Title: Saccharopine dehydrogenase (putative) (SCCPDH), Canis lupus

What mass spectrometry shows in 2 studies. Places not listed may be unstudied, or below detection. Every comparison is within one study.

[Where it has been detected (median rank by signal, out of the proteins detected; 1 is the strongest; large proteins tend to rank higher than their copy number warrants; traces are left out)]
• endothelial colony-forming cells — no. 3600 of 7200 (1 study)

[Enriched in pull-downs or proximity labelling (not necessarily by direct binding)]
• claudin 15 pull-down vs GFP alone, in anti-GFP pull-downs from MDCK-C7 cells expressing tagged human claudins or GFP: 3-fold (n=4)
• claudin 18.1 pull-down vs GFP alone, in anti-GFP pull-downs from MDCK-C7 cells expressing tagged human claudins or GFP: 9.8-fold (n=4)
• claudin 18.2 pull-down vs GFP alone, in anti-GFP pull-downs from MDCK-C7 cells expressing tagged human claudins or GFP: 12-fold (n=4)
• claudin 24 pull-down vs GFP alone, in anti-GFP pull-downs from MDCK-C7 cells expressing tagged human claudins or GFP: 7.3-fold (n=4); this study has 2 more such comparisons